## Vimentin (Vim) in Cavia porcellus [B5A9S3]

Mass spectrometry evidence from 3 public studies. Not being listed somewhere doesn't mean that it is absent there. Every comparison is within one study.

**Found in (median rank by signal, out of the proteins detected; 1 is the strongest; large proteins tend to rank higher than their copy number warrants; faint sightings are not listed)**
- retina  no. 3 of 6600 (1 study)
- sclera  no. 4 of 6100 (1 study)
- choroid  no. 6 of 6700 (1 study)
- cochlea  no. 14 of 1300 (1 study)

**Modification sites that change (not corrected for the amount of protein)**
- S20 phosphorylation (NP_001166511.1): aortic constriction plus isoproterenol heart failure vs sham control — left ventricle free wall of guinea pig hearts — 1.6× lower (n=4)
- S71 phosphorylation (NP_001166511.1): aortic constriction plus isoproterenol heart failure vs sham control — left ventricle free wall of guinea pig hearts — 1.4× higher (n=4)
- S71 phosphorylation (NP_001166511.1): SB p38 inhibitor treatment vs no inhibitor, both in aortic constriction plus isoproterenol heart failure — left ventricle free wall of guinea pig hearts — 1.6× lower (n=4)
- S81 phosphorylation (NP_001166511.1): aortic constriction plus isoproterenol heart failure vs sham control — left ventricle free wall of guinea pig hearts — 1.5× lower (n=4)